PI 40:5

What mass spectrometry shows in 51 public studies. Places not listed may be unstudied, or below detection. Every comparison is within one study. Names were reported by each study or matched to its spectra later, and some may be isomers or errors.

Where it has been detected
blood plasma (Homo sapiens); 8 studies
liver (Mus musculus); 5 studies
brain (Mus musculus); 4 studies
kidney (Mus musculus); 4 studies
skeletal muscle (Mus musculus); 4 studies
sciatic nerve (Mus musculus); 3 studies
blood serum (Homo sapiens); 2 studies
Huh-7 Lok cells (Homo sapiens); 2 studies
small intestine (Mus musculus); 2 studies
testis (Mus musculus); 2 studies
blood serum (Mus musculus); 2 studies
heart (Mus musculus); 2 studies
cultured cells (Trypanosoma brucei brucei); 2 studies
blood plasma (Canis lupus familiaris); 1 study
HEK293 cells (Homo sapiens); 1 study
white adipose tissue (Homo sapiens); 1 study
Huh7 cells (Homo sapiens); 1 study
GSC 8-11 cells (Homo sapiens); 1 study
skeletal muscle (Homo sapiens); 1 study
muscle (Homo sapiens); 1 study
liver (Homo sapiens); 1 study
BT-549 cells (Homo sapiens); 1 study
22Rv1 cells (Homo sapiens); 1 study
BE(1)N cells (Homo sapiens); 1 study
BE(2) cells (Homo sapiens); 1 study
CHLA-122 cells (Homo sapiens); 1 study
CHLA-136 cells (Homo sapiens); 1 study
CHLA-15 cells (Homo sapiens); 1 study
CHLA-20 cells (Homo sapiens); 1 study
COG-N-144 cells (Homo sapiens); 1 study
COG-N-145 cells (Homo sapiens); 1 study
hepatocytes (Homo sapiens); 1 study
umbilical cord blood plasma (Homo sapiens); 1 study
cord blood plasma (Homo sapiens); 1 study
brain organoids (Homo sapiens); 1 study
A549-ACE2 cells (Homo sapiens); 1 study
C2C12 cells (Mus musculus); 1 study
adrenal gland (Mus musculus); 1 study
brown adipose tissue (Mus musculus); 1 study
ear skin (Mus musculus); 1 study
eye (Mus musculus); 1 study
white adipose tissue (Mus musculus); 1 study
retina (Mus musculus); 1 study
blood plasma (Mus musculus); 1 study
dorsal root ganglion (Mus musculus); 1 study
epididymal adipose tissue (Mus musculus); 1 study
cerebral cortex (Mus musculus); 1 study
RAW264.7 cells (Mus musculus); 1 study
colon (Mus musculus); 1 study
lung (Mus musculus); 1 study
pancreas (Mus musculus); 1 study
spleen (Mus musculus); 1 study
stomach (Mus musculus); 1 study
entorhinal cortex (Mus musculus); 1 study
primary visual cortex (Mus musculus); 1 study
cortical neurons (Mus musculus); 1 study
activated B cells (Mus musculus); 1 study
CH12 cells (Mus musculus); 1 study
lung airways (Mus musculus); 1 study
spinal cord (Mus musculus); 1 study
Neuro2A cells (Mus musculus); 1 study
embryonic cerebral cortex (Mus musculus); 1 study
embryonic brain hemisphere (Mus musculus); 1 study
distal colon (Rattus norvegicus); 1 study
colon (Rattus norvegicus); 1 study
intestinal neoplasm (Rattus norvegicus); 1 study
blood plasma (Rattus norvegicus); 1 study
optic tectum (Xenopus laevis); 1 study

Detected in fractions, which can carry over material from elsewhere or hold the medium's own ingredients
corpus luteum, lipid droplets (Bos taurus); 1 study
RAW264.7 cells, dense microsomes (Mus musculus); 1 study
RAW264.7 cells, mitochondria (Mus musculus); 1 study
RAW264.7 cells, nucleus (Mus musculus); 1 study
RAW264.7 cells, plasma membrane (Mus musculus); 1 study
skeletal muscle, mitochondria (Mus musculus); 1 study
gastrocnemius muscle, mitochondria (Rattus norvegicus); 1 study

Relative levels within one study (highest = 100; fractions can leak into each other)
Mus musculus: kidney 100, skeletal muscle 84, liver 74, pancreas 71, down to white adipose tissue 2

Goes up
plasma of adult male Sprague-Dawley rats | chronic unpredictable mild stress vs unstressed control, both given saline | 2x (n=8)
brown adipose tissue of 8-10 week old male C57BL/6J mice | Fads2 knockout vs wild type | 2.4x (n=3)
ear skin of 8-10 week old male C57BL/6J mice | Fads2 knockout vs wild type | 3.1x (n=3)
eye of 8-10 week old male C57BL/6J mice | Fads2 knockout vs wild type | 2.2x (n=3)
kidney of 8-10 week old male C57BL/6J mice | Fads2 knockout vs wild type | 3.8x (n=3)
liver of 8-10 week old male C57BL/6J mice | Fads2 knockout vs wild type | 3.4x (n=3)
skeletal muscle of 8-10 week old male C57BL/6J mice | Fads2 knockout vs wild type | 2x (n=3)
tibialis anterior muscle of mice | mdx/mTR vs wild type | 1.6x (n=6)
small intestine of 8-10 week old male C57BL/6J mice | Fads2 knockout vs wild type | 2.8x (n=3)

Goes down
blood plasma of mice | db/db diabetic vs db/m control | 2.1x (n=5)
plasma of adult male Sprague-Dawley rats | albiflorin vs saline, in chronically stressed rats | 1.6x (n=8)
blood plasma of fasted adult Beagle dogs in the prednisolone study | prednisolone (3 days) vs before treatment | 2.4x (n=8)
blood plasma of fasted adult Beagle dogs in the tetracosactide study | tetracosactide (25 weeks) vs before treatment | 1.7x (n=6)
serum of Plp1-iCKO-Myrf mice | Sob-AM2 chow vs control chow in Cre-positive mice, 18 weeks after tamoxifen | 7.5x (n=8)
brain of Plp1-iCKO-Myrf mice | Cre-positive (Myrf loss) vs Cre-negative, 18 weeks after tamoxifen | 1.6x (n=6)
cerebral cortex of male C57BL/6J mice | aged (112 weeks) vs young (8 weeks) | 2.7x (n=5)
spinal cord of Plp1-iCKO-Myrf mice | Cre-positive (Myrf loss) vs Cre-negative, 12 weeks after tamoxifen | 4.2x (n=5)
spinal cord of Plp1-iCKO-Myrf mice | Cre-positive (Myrf loss) vs Cre-negative, 18 weeks after tamoxifen | 3.7x (n=8)
spinal cord of Plp1-iCKO-Myrf mice | Cre-positive (Myrf loss) vs Cre-negative, 24 weeks after tamoxifen | 2.4x (n=3)
testis of 8-10 week old male C57BL/6J mice | Fads2 knockout vs wild type | 93x (n=3)

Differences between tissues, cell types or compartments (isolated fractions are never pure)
Mus musculus | liver vs brain | 4.4x higher (n=3)
Mus musculus | white adipose tissue vs liver | 27x lower (n=3)